== Proteins in the low-molecular-weight size-exclusion fraction of human liver mitochondrial soluble lysate (rows 1–261 of 522) ==

Human liver mitochondria were lysed, and their soluble proteins were separated by size on a gel-filtration column. This third peak collects proteins and complexes smaller than about 150 kDa. Manganese superoxide dismutase (SOD2) and mitochondrial aspartate aminotransferase (GOT2) were resolved from it by cryo-EM.

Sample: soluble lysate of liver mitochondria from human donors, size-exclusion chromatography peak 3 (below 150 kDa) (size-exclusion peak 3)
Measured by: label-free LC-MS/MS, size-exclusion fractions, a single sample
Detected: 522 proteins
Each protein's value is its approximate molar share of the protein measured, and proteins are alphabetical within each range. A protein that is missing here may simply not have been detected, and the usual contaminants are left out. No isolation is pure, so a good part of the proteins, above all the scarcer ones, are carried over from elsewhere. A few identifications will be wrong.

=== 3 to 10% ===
L-xylulose reductase (DCXR) [Q7Z4W1] | known location: membrane
Electron transfer flavoprotein subunit beta (ETFB) [P38117] | known location: mitochondrion
Glycine amidinotransferase, mitochondrial (GATM) [P50440] | known location: mitochondrion and cytoplasm
Hydroxyacyl-coenzyme A dehydrogenase, mitochondrial (HADH) [Q16836] | known location: mitochondrion
Malate dehydrogenase, mitochondrial (MDH2) [P40926] | known location: mitochondrion
Phosphoenolpyruvate carboxykinase [GTP], mitochondrial (PCK2) [Q16822] | known location: mitochondrion
Superoxide dismutase [Mn], mitochondrial (SOD2) [P04179] | known location: mitochondrion

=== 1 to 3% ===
4-aminobutyrate aminotransferase, mitochondrial (ABAT) [P80404] | known location: mitochondrion
Aconitate hydratase, mitochondrial (ACO2) [Q99798] | known location: mitochondrion
All-trans-retinol dehydrogenase [NAD(+)] ADH1B (ADH1B) [P00325] | known location: cytoplasm
Alanine--glyoxylate aminotransferase (AGXT) [P21549] | known location: peroxisome
Enoyl-CoA hydratase, mitochondrial (ECHS1) [P30084] | known location: mitochondrion
Enoyl-CoA delta isomerase 1, mitochondrial (ECI1) [P42126] | known location: mitochondrion
Electron transfer flavoprotein subunit alpha, mitochondrial (ETFA) [P13804] | known location: mitochondrion
Aspartate aminotransferase, mitochondrial (GOT2) [P00505] | known location: mitochondrion and cell membrane
Glyoxylate reductase/hydroxypyruvate reductase (GRHPR) [Q9UBQ7]
Hydroxymethylglutaryl-CoA lyase, mitochondrial (HMGCL) [P35914] | known location: mitochondrion and peroxisome
Hydroxymethylglutaryl-CoA synthase, mitochondrial (HMGCS2) [P54868] | known location: mitochondrion
3-hydroxyacyl-CoA dehydrogenase type-2 (HSD17B10) [Q99714] | known location: mitochondrion
10 kDa heat shock protein, mitochondrial (HSPE1) [P61604] | known location: mitochondrion
Isocitrate dehydrogenase [NADP], mitochondrial (IDH2) [P48735] | known location: mitochondrion
Isochorismatase domain-containing protein 2 (ISOC2) [Q96AB3] | known location: cytoplasm and nucleus
Ornithine transcarbamylase, mitochondrial (OTC) [P00480] | known location: mitochondrion
Thioredoxin-dependent peroxide reductase, mitochondrial (PRDX3) [P30048] | known location: mitochondrion and cytoplasm
Succinate--CoA ligase [ADP/GDP-forming] subunit alpha, mitochondrial (SUCLG1) [P53597] | known location: mitochondrion
Succinate--CoA ligase [GDP-forming] subunit beta, mitochondrial (SUCLG2) [Q96I99] | known location: mitochondrion

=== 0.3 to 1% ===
3-ketoacyl-CoA thiolase, peroxisomal (ACAA1) [P09110] | known location: peroxisome
3-ketoacyl-CoA thiolase, mitochondrial (ACAA2) [P42765] | known location: mitochondrion
Acyl-coenzyme A thioesterase 13 (ACOT13) [Q9NPJ3] | known location: cytoplasm and cytosol
Acyl-coenzyme A synthetase ACSM2A, mitochondrial (ACSM2A) [Q08AH3] | known location: mitochondrion
Apoptosis-inducing factor 1, mitochondrial (AIFM1) [O95831] | known location: mitochondrion and cytoplasm
Aldehyde dehydrogenase, mitochondrial (ALDH2) [P05091] | known location: mitochondrion
Delta-1-pyrroline-5-carboxylate dehydrogenase, mitochondrial (ALDH4A1) [P30038] | known location: mitochondrion
ATP synthase F(1) complex subunit beta, mitochondrial (ATP5F1B) [P06576] | known location: mitochondrion
Carbamoyl-phosphate synthase [ammonia], mitochondrial (CPS1) [P31327] | known location: mitochondrion and nucleus
Citrate synthase, mitochondrial (CS) [O75390] | known location: mitochondrion
Cathepsin D (CTSD) [P07339] | known location: lysosome and melanosome
2,4-dienoyl-CoA reductase [(3E)-enoyl-CoA-producing], mitochondrial (DECR1) [Q16698] | known location: mitochondrion
Dihydrolipoyl dehydrogenase, mitochondrial (DLD) [P09622] | known location: mitochondrion and nucleus
Dimethylglycine dehydrogenase, mitochondrial (DMGDH) [Q9UI17] | known location: mitochondrion
Enoyl-CoA hydratase domain-containing protein 3, mitochondrial (ECHDC3) [Q96DC8] | known location: mitochondrion
Glyceraldehyde-3-phosphate dehydrogenase (GAPDH) [P04406] | known location: cytoplasm and cytosol
2-Hydroxyacid oxidase 1 (HAO1) [Q9UJM8] | known location: peroxisome
(3R)-3-hydroxyacyl-CoA dehydrogenase (HSD17B8) [Q92506] | known location: mitochondrion
60 kDa heat shock protein, mitochondrial (HSPD1) [P10809] | known location: mitochondrion
Serine protease HTRA2, mitochondrial (HTRA2) [O43464] | known location: mitochondrion and endoplasmic reticulum
NAD kinase 2, mitochondrial (NADK2) [Q4G0N4] | known location: mitochondrion
Dihydropteridine reductase (QDPR) [P09417]
Sarcosine dehydrogenase, mitochondrial (SARDH) [Q9UL12] | known location: mitochondrion
Sterol carrier protein 2 (SCP2) [P22307] | known location: peroxisome and cytoplasm
Triosephosphate isomerase (TPI1) [P60174] | known location: cytoplasm

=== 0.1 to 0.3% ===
Kynurenine/alpha-aminoadipate aminotransferase, mitochondrial (AADAT) [Q8N5Z0] | known location: mitochondrion
Palmitoyl-protein thioesterase ABHD10, mitochondrial (ABHD10) [Q9NUJ1] | known location: mitochondrion
Short-chain specific acyl-CoA dehydrogenase, mitochondrial (ACADS) [P16219] | known location: mitochondrion
Short/branched chain specific acyl-CoA dehydrogenase, mitochondrial (ACADSB) [P45954] | known location: mitochondrion
Acetyl-CoA acetyltransferase, mitochondrial (ACAT1) [P24752] | known location: mitochondrion
Medium-chain acyl-CoA ligase ACSF2, mitochondrial (ACSF2) [Q96CM8] | known location: mitochondrion
Acyl-coenzyme A synthetase ACSM2B, mitochondrial (ACSM2B) [Q68CK6] | known location: mitochondrion
Acyl-coenzyme A synthetase ACSM5, mitochondrial (ACSM5) [Q6NUN0] | known location: mitochondrion
Alcohol dehydrogenase 1A (ADH1A) [P07327] | known location: cytoplasm
Alcohol dehydrogenase 1C (ADH1C) [P00326] | known location: cytoplasm
Hydroxyacid-oxoacid transhydrogenase, mitochondrial (ADHFE1) [Q8IWW8] | known location: mitochondrion
Aflatoxin B1 aldehyde reductase member 2 (AKR7A2) [O43488] | known location: mitochondrion and Golgi
Methylmalonate-semialdehyde/malonate-semialdehyde dehydrogenase [acylating], mitochondrial (ALDH6A1) [Q02252] | known location: mitochondrion
Fructose-bisphosphate aldolase B (ALDOB) [P05062] | known location: cytoplasm and cytosol
Alpha-methylacyl-CoA racemase (AMACR) [Q9UHK6] | known location: peroxisome and mitochondrion
Arginase-1 (ARG1) [P05089] | known location: cytoplasm and cytoplasmic granule
Bile acid-CoA:amino acid N-acyltransferase (BAAT) [Q14032] | known location: cytoplasm and cytosol
Calreticulin (CALR) [P27797] | known location: endoplasmic reticulum and cytoplasm
Catalase (CAT) [P04040] | known location: peroxisome
3-oxoacyl-[acyl-carrier-protein] reductase (CBR4) [Q8N4T8] | known location: mitochondrion
Liver carboxylesterase 1 (CES1) [P23141] | known location: endoplasmic reticulum and cytoplasm
Quinone oxidoreductase (CRYZ) [Q08257] | known location: cytoplasm
Cathepsin Z (CTSZ) [Q9UBR2] | known location: lysosome
Dihydrolipoyllysine-residue succinyltransferase component of 2-oxoglutarate dehydrogenase complex, mitochondrial (DLST) [P36957] | known location: mitochondrion and nucleus
Enoyl-CoA hydratase domain-containing protein 2, mitochondrial (ECHDC2) [Q86YB7] | known location: mitochondrion
Persulfide dioxygenase ETHE1, mitochondrial (ETHE1) [O95571] | known location: cytoplasm and nucleus
Fumarylacetoacetase (FAH) [P16930]
Aspartate aminotransferase, cytoplasmic (GOT1) [P17174] | known location: cytoplasm
Glucose-6-phosphate isomerase (GPI) [P06744] | known location: cytoplasm and secreted
3-hydroxyisobutyrate dehydrogenase, mitochondrial (HIBADH) [P31937] | known location: mitochondrion
3-hydroxyisobutyryl-CoA hydrolase, mitochondrial (HIBCH) [Q6NVY1] | known location: mitochondrion
4-hydroxyphenylpyruvate dioxygenase (HPD) [P32754] | known location: cytoplasm and endoplasmic reticulum
Peroxisomal multifunctional enzyme type 2 (HSD17B4) [P51659] | known location: peroxisome
Hydroxysteroid dehydrogenase-like protein 2 (HSDL2) [Q6YN16] | known location: peroxisome and mitochondrion
Stress-70 protein, mitochondrial (HSPA9) [P38646] | known location: mitochondrion and nucleus
Malate dehydrogenase, cytoplasmic (MDH1) [P40925] | known location: cytoplasm and cytosol
Corrinoid adenosyltransferase MMAB (MMAB) [Q96EY8] | known location: mitochondrion
Omega-amidase NIT2 (NIT2) [Q9NQR4] | known location: cytoplasm
Pyruvate carboxylase, mitochondrial (PC) [P11498] | known location: mitochondrion
Protein disulfide-isomerase A3 (PDIA3) [P30101] | known location: endoplasmic reticulum and melanosome
Profilin-1 (PFN1) [P07737] | known location: cytoplasm and cytoskeleton
Peroxisomal sarcosine oxidase (PIPOX) [Q9P0Z9] | known location: peroxisome
Parathymosin (PTMS) [P20962]
2-iminobutanoate/2-iminopropanoate deaminase (RIDA) [P52758] | known location: cytoplasm and nucleus
Sepiapterin reductase (SPR) [P35270] | known location: cytoplasm
Mitochondrial import receptor subunit TOM70 (TOMM70) [O94826] | known location: mitochondrion
Thiosulfate sulfurtransferase (TST) [Q16762] | known location: mitochondrion
Thioredoxin reductase 2, mitochondrial (TXNRD2) [Q9NNW7] | known location: mitochondrion

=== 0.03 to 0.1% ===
Medium-chain specific acyl-CoA dehydrogenase, mitochondrial (ACADM) [P11310] | known location: mitochondrion
Acyl-coenzyme A thioesterase 2, mitochondrial (ACOT2) [P49753] | known location: mitochondrion
Acyl-CoA synthetase short-chain family member 3, mitochondrial (ACSS3) [Q9H6R3] | known location: mitochondrion
All-trans-retinol dehydrogenase [NAD(+)] ADH4 (ADH4) [P08319] | known location: cytoplasm
Alcohol dehydrogenase 6 (ADH6) [P28332] | known location: cytoplasm
Alanine--glyoxylate aminotransferase 2, mitochondrial (AGXT2) [Q9BYV1] | known location: mitochondrion
Adenylate kinase 2, mitochondrial (AK2) [P54819] | known location: mitochondrion
Aldo-keto reductase family 7 member A3 (AKR7A3) [O95154] | known location: cytoplasm
Aldehyde dehydrogenase X, mitochondrial (ALDH1B1) [P30837] | known location: mitochondrion
Succinate-semialdehyde dehydrogenase, mitochondrial (ALDH5A1) [P51649] | known location: mitochondrion
Alpha-aminoadipic semialdehyde dehydrogenase (ALDH7A1) [P49419] | known location: cytoplasm and cytosol
4-trimethylaminobutyraldehyde dehydrogenase (ALDH9A1) [P49189] | known location: cytoplasm and cytosol
ATP synthase F(1) complex subunit alpha, mitochondrial (ATP5F1A) [P25705] | known location: mitochondrion and cell membrane
Dehydrogenase/reductase SDR family member 6 (BDH2) [Q9BUT1] | known location: cytoplasm
Calmodulin-3 (CALM3/CALM2/CALM1) [P0DP25] | known location: cytoplasm and cytoskeleton
Chromobox protein homolog 3 (CBX3) [Q13185] | known location: nucleus
Citramalyl-CoA lyase, mitochondrial (CLYBL) [Q8N0X4] | known location: mitochondrion
Oxygen-dependent coproporphyrinogen-III oxidase, mitochondrial (CPOX) [P36551] | known location: mitochondrion
Protein CutA (CUTA) [O60888]
Lipoamide acyltransferase component of branched-chain alpha-keto acid dehydrogenase complex, mitochondrial (DBT) [P11182] | known location: mitochondrion
Neutrophil defensin 3 (DEFA3/DEFA1) [P59666] | known location: secreted
Dehydrogenase/reductase SDR family member 4 (DHRS4) [Q9BTZ2] | known location: peroxisome and nucleus
Delta(3,5)-Delta(2,4)-dienoyl-CoA isomerase, mitochondrial (ECH1) [Q13011] | known location: mitochondrion and peroxisome
Alpha-enolase (ENO1) [P06733] | known location: cytoplasm and cell membrane
Endoplasmic reticulum resident protein 29 (ERP29) [P30040] | known location: endoplasmic reticulum and melanosome
S-formylglutathione hydrolase (ESD) [P10768] | known location: cytoplasm and cytoplasmic vesicle
Oxaloacetate tautomerase FAHD2A, mitochondrial (FAHD2A/FAHD2B) [Q96GK7] | known location: mitochondrion
Fumarate hydratase, mitochondrial (FH) [P07954] | known location: mitochondrion and cytoplasm
Glutamine amidotransferase-like class 1 domain-containing protein 3, mitochondrial (GATD3) [P0DPI2] | known location: mitochondrion
Glycine cleavage system H protein, mitochondrial (GCSH) [P23434] | known location: mitochondrion
Glycerol-3-phosphate dehydrogenase [NAD(+)], cytoplasmic (GPD1) [P21695] | known location: cytoplasm
Glutathione peroxidase 1 (GPX1) [P07203] | known location: cytoplasm and mitochondrion
Glutathione S-transferase A1 (GSTA1/GSTA2/GSTA5/…) [P08263] | known location: cytoplasm
Glutathione S-transferase Mu 1 (GSTM1/GSTM4) [P09488] | known location: cytoplasm
Glutathione S-transferase omega-1 (GSTO1) [P78417] | known location: cytoplasm and cytosol
Maleylacetoacetate isomerase (GSTZ1) [O43708] | known location: cytoplasm
Adenosine 5'-monophosphoramidase HINT2 (HINT2) [Q9BX68] | known location: mitochondrion
Endoplasmic reticulum chaperone BiP (HSPA5) [P11021] | known location: endoplasmic reticulum and melanosome
Heat shock cognate 71 kDa protein (HSPA8) [P11142] | known location: cytoplasm and melanosome
Heat shock protein beta-1 (HSPB1) [P04792] | known location: cytoplasm and nucleus
Isocitrate dehydrogenase [NADP] cytoplasmic (IDH1) [O75874] | known location: cytoplasm and cytosol
Isovaleryl-CoA dehydrogenase, mitochondrial (IVD) [P26440] | known location: mitochondrion
Kynurenine--oxoglutarate transaminase 3 (KYAT3) [Q6YP21]
Ragulator complex protein LAMTOR2 (LAMTOR2) [Q9Y2Q5] | known location: late endosome membrane and lysosome
Ragulator complex protein LAMTOR5 (LAMTOR5) [O43504] | known location: lysosome and cytoplasm
Cytosol aminopeptidase (LAP3) [P28838] | known location: cytoplasm
L-lactate dehydrogenase A chain (LDHA) [P00338] | known location: cytoplasm
Probable D-lactate dehydrogenase, mitochondrial (LDHD) [Q86WU2] | known location: mitochondrion
Prelamin-A/C (LMNA) [P02545] | known location: nucleus and nucleoplasm
Lon protease homolog, mitochondrial (LONP1) [P36776] | known location: mitochondrion
Methylcrotonoyl-CoA carboxylase beta chain, mitochondrial (MCCC2) [Q9HCC0] | known location: mitochondrion
3-mercaptopyruvate sulfurtransferase (MPST) [P25325] | known location: cytoplasm and mitochondrion
NADH dehydrogenase [ubiquinone] flavoprotein 2, mitochondrial (NDUFV2) [P19404] | known location: mitochondrion
Deaminated glutathione amidase (NIT1) [Q86X76] | known location: mitochondrion and cytoplasm
Neurolysin, mitochondrial (NLN) [Q9BYT8] | known location: mitochondrion and cytoplasm
Protein disulfide-isomerase (P4HB) [P07237] | known location: endoplasmic reticulum and melanosome
Phosphoglycerate mutase 1 (PGAM1) [P18669]
Phosphoglycerate kinase 1 (PGK1) [P00558] | known location: cytoplasm and cytosol
Mitochondrial-processing peptidase subunit beta (PMPCB) [O75439] | known location: mitochondrion
Pyridoxine-5'-phosphate oxidase (PNPO) [Q9NVS9]
NADPH--cytochrome P450 reductase (POR) [P16435] | known location: endoplasmic reticulum
Peroxiredoxin-1 (PRDX1) [Q06830] | known location: cytoplasm and melanosome
Prostaglandin reductase 1 (PTGR1) [Q14914] | known location: cytoplasm
Oligoribonuclease, mitochondrial (REXO2) [Q9Y3B8] | known location: mitochondrion and cytoplasm
Large ribosomal subunit protein uL1 (RPL10A) [P62906] | known location: cytoplasm
Large ribosomal subunit protein P1 (RPLP1) [P05386]
Succinate dehydrogenase [ubiquinone] flavoprotein subunit, mitochondrial (SDHA) [P31040] | known location: mitochondrion
NHP2-like protein 1 (SNU13) [P55769] | known location: nucleus and nucleolus
Succinate--CoA ligase [ADP-forming] subunit beta, mitochondrial (SUCLA2) [Q9P2R7] | known location: mitochondrion
Transaldolase (TALDO1) [P37837] | known location: nucleus and cytoplasm
Serotransferrin (TF) [P02787] | known location: secreted
Mitochondrial import inner membrane translocase subunit Tim13 (TIMM13) [Q9Y5L4] | known location: mitochondrion
14-3-3 protein epsilon (YWHAE) [P62258] | known location: nucleus and cytoplasm
14-3-3 protein gamma (YWHAG) [P61981] | known location: cytoplasm and cytosol

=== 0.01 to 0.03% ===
Cytoplasmic aconitate hydratase (ACO1) [P21399] | known location: cytoplasm and cytosol
Peroxisomal acyl-coenzyme A oxidase 1 (ACOX1) [Q15067] | known location: peroxisome
Lysophosphatidic acid phosphatase type 6 (ACP6) [Q9NPH0] | known location: mitochondrion
Aminoacylase-1 (ACY1) [Q03154] | known location: cytoplasm
Alcohol dehydrogenase class-3 (ADH5) [P11766] | known location: cytoplasm
Aldo-keto reductase family 1 member A1 (AKR1A1) [P14550] | known location: cytoplasm and cytosol
Annexin A5 (ANXA5) [P08758]
Annexin A6 (ANXA6) [P08133] | known location: cytoplasm and melanosome
Carbonyl reductase [NADPH] 1 (CBR1) [P16152] | known location: cytoplasm
Cocaine esterase (CES2) [O00748] | known location: endoplasmic reticulum
Choline dehydrogenase, mitochondrial (CHDH) [Q8NE62] | known location: mitochondrion
Cytosolic non-specific dipeptidase (CNDP2) [Q96KP4] | known location: cytoplasm
Carboxypeptidase Q (CPQ) [Q9Y646] | known location: endoplasmic reticulum and Golgi
Lambda-crystallin homolog (CRYL1) [Q9Y2S2] | known location: cytoplasm
D-2-hydroxyglutarate dehydrogenase, mitochondrial (D2HGDH) [Q8N465] | known location: mitochondrion
Enoyl-CoA delta isomerase 2 (ECI2) [O75521] | known location: mitochondrion and peroxisome
Elongation factor 2 (EEF2) [P13639] | known location: cytoplasm and nucleus
Peroxisomal bifunctional enzyme (EHHADH) [Q08426] | known location: peroxisome
Eukaryotic initiation factor 4A-I (EIF4A1) [E7EQG2]
Protein FAM136A (FAM136A) [Q96C01]
Fructose-1,6-bisphosphatase 1 (FBP1) [P09467]
NADPH:adrenodoxin oxidoreductase, mitochondrial (FDXR) [P22570] | known location: mitochondrion
1,4-alpha-glucan-branching enzyme (GBE1) [Q04446]
Glutaryl-CoA dehydrogenase, mitochondrial (GCDH) [Q92947] | known location: mitochondrion
FAD-linked sulfhydryl oxidase ALR (GFER) [P55789] | known location: mitochondrion and cytoplasm
GDP-L-fucose synthase (GFUS) [Q13630]
Lactoylglutathione lyase (GLO1) [Q04760]
Glutamate dehydrogenase 1, mitochondrial (GLUD1) [P00367] | known location: mitochondrion and endoplasmic reticulum
Glycine N-acyltransferase (GLYAT) [Q6IB77] | known location: mitochondrion
Glycine N-acyltransferase-like protein 1 (GLYATL1) [Q969I3]
N-acetylglucosamine-6-sulfatase (GNS) [P15586] | known location: lysosome
Alanine aminotransferase 1 (GPT) [P24298] | known location: cytoplasm
Glutathione S-transferase kappa 1 (GSTK1) [Q9Y2Q3] | known location: peroxisome
Hydroxyacylglutathione hydrolase, mitochondrial (HAGH) [Q16775] | known location: mitochondrion and cytoplasm
Hemoglobin subunit delta (HBD) [P02042]
Heterogeneous nuclear ribonucleoprotein H (HNRNPH1) [P31943] | known location: nucleus and nucleoplasm
4-hydroxy-2-oxoglutarate aldolase, mitochondrial (HOGA1) [Q86XE5] | known location: mitochondrion
Heat shock 70 kDa protein 1B (HSPA1B/HSPA1A) [P0DMV9] | known location: cytoplasm and cytoskeleton
Heat shock 70 kDa protein 6 (HSPA6/HSPA7) [P17066]
Immunoglobulin kappa constant (IGKC) [P01834] | known location: secreted and cell membrane
Alpha-ketoglutarate dehydrogenase component 4 (KGD4) [P82909] | known location: mitochondrion
Ketohexokinase (KHK) [P50053]
Keratin, type I cytoskeletal 18 (KRT18) [P05783] | known location: nucleus and cytoplasm
Endoribonuclease LACTB2 (LACTB2) [Q53H82] | known location: mitochondrion
Plastin-2 (LCP1) [P13796] | known location: cytoplasm and cytoskeleton
Leukotriene A-4 hydrolase (LTA4H) [P09960] | known location: cytoplasm
Complex III assembly factor LYRM7 (LYRM7) [Q5U5X0] | known location: mitochondrion
Methylmalonyl-CoA mutase, mitochondrial (MMUT) [P22033] | known location: mitochondrion and cytoplasm
Alpha-N-acetylgalactosaminidase (NAGA) [P17050] | known location: lysosome
NAD(P)H-hydrate epimerase (NAXE) [Q8NCW5] | known location: mitochondrion and secreted
NADH dehydrogenase [ubiquinone] 1 alpha subcomplex subunit 2 (NDUFA2) [O43678] | known location: mitochondrion
NFU1 iron-sulfur cluster scaffold homolog, mitochondrial (NFU1) [Q9UMS0] | known location: mitochondrion and cytoplasm
Nucleoside diphosphate-linked moiety X motif 6 (NUDT6) [P53370] | known location: cytoplasm and nucleus
Ornithine aminotransferase, mitochondrial (OAT) [P04181] | known location: mitochondrion
Alpha-1-acid glycoprotein 1 (ORM1) [P02763] | known location: secreted
3-oxoacyl-[acyl-carrier-protein] synthase, mitochondrial (OXSM) [Q9NWU1] | known location: mitochondrion
Parkinson disease protein 7 (PARK7) [Q99497] | known location: cell membrane and cytoplasm
Protein PAXX (PAXX) [Q9BUH6] | known location: nucleus and chromosome
Phenazine biosynthesis-like domain-containing protein (PBLD) [P30039]
Protein disulfide-isomerase A4 (PDIA4) [P13667] | known location: endoplasmic reticulum and melanosome
Protein disulfide-isomerase A6 (PDIA6) [Q15084] | known location: endoplasmic reticulum and cell membrane
Mitochondrial-processing peptidase subunit alpha (PMPCA) [Q10713] | known location: mitochondrion
Purine nucleoside phosphorylase (PNP) [P00491] | known location: cytoplasm
Inorganic pyrophosphatase 2, mitochondrial (PPA2) [Q9H2U2] | known location: mitochondrion
Peroxiredoxin-4 (PRDX4) [Q13162] | known location: cytoplasm and endoplasmic reticulum
Peroxiredoxin-5, mitochondrial (PRDX5) [P30044] | known location: mitochondrion and cytoplasm
Peroxiredoxin-6 (PRDX6) [P30041] | known location: cytoplasm and lysosome
Phosphoserine aminotransferase (PSAT1) [Q9Y617]
Phosphatidylinositol 3,4,5-trisphosphate 3-phosphatase and dual-specificity protein phosphatase PTEN (PTEN) [P60484] | known location: cytoplasm and nucleus
Regulator of microtubule dynamics protein 3 (RMDN3) [Q96TC7] | known location: mitochondrion and cytoplasm
Large ribosomal subunit protein uL18 (RPL5) [P46777] | known location: cytoplasm and nucleus
Small ribosomal subunit protein eS21 (RPS21) [P63220] | known location: cytoplasm and cytosol
Small ribosomal subunit protein uS2 (RPSA/RPSA2) [P08865] | known location: cell membrane and cytoplasm
Serine hydroxymethyltransferase, mitochondrial (SHMT2) [P34897] | known location: mitochondrion and cytoplasm
Superoxide dismutase [Cu-Zn] (SOD1) [P00441] | known location: cytoplasm and nucleus
Sorbitol dehydrogenase (SORD) [Q00796] | known location: mitochondrion and cell projection
Single-stranded DNA-binding protein, mitochondrial (SSBP1) [Q04837] | known location: mitochondrion
Activated RNA polymerase II transcriptional coactivator p15 (SUB1) [P53999] | known location: nucleus
Succinyl-CoA:glutarate CoA-transferase (SUGCT) [Q9HAC7] | known location: mitochondrion
Mitochondrial import inner membrane translocase subunit Tim8 A (TIMM8A) [O60220] | known location: mitochondrion
Transketolase (TKT) [P29401]
Heat shock protein 75 kDa, mitochondrial (TRAP1) [Q12931] | known location: mitochondrion
Cytochrome b-c1 complex subunit 1, mitochondrial (UQCRC1) [P31930] | known location: mitochondrion
Vimentin (VIM) [P08670] | known location: cytoplasm and cytoskeleton
WD repeat-containing protein 1 (WDR1) [O75083] | known location: cytoplasm and cytoskeleton
14-3-3 protein beta/alpha (YWHAB) [P31946] | known location: cytoplasm and melanosome
14-3-3 protein zeta/delta (YWHAZ) [P63104] | known location: cytoplasm and melanosome

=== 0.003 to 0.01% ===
D-glutamate cyclase, mitochondrial (DGLUCY) [Q7Z3D6] | known location: mitochondrion

The top of the list includes small soluble matrix enzymes: malate dehydrogenase, the mitochondrial PEP carboxykinase, HADH, the electron transfer flavoprotein subunits, SOD2 and GOT2. Liver-specific functions are also evident, with OTC from the urea cycle, HMGCS2 from ketogenesis and GATM from creatine synthesis. Peroxisomal (AGXT, ACAA1, EHHADH) and lysosomal (cathepsin D) proteins indicate that other organelles were carried over in the crude mitochondrial preparation.